# myo-Inositol 3-phosphate

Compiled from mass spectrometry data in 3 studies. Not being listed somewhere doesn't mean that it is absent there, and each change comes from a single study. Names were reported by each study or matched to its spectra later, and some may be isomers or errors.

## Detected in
• heart (Mus musculus) — 1 study
• liver (Mus musculus) — 1 study
• infected red blood cells (Plasmodium falciparum with Homo sapiens) — 1 study